akap1b – A kinase (PRKA) anchor protein 1b in Danio rerio

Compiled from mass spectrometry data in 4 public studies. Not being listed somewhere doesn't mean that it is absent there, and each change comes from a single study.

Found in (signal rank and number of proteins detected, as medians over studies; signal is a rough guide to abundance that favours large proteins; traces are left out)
- ventricle	rank 1400 of 5000 (1 study)
- larval trunk	rank 1900 of 5700 (1 study)
- PAC2 cells	rank 2000 of 6400 (1 study)
- atrium	rank 1900 of 5300 (1 study)
- liver	rank 2500 of 5200 (1 study)

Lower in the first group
- day 14 (stationary phase) vs day 8 (exponential phase) [zebrafish PAC2 embryonic cell line cultured cells]: 1.6-fold (n=4)
- day 28 (late stationary phase) vs day 4 (early exponential phase) [zebrafish PAC2 embryonic cell line cultured cells]: 1.7-fold (n=3)
- day 18 (early stationary phase) vs day 7 (mid-exponential phase) [zebrafish PAC2 embryonic cell line cultured cells]: 1.5-fold (n=3)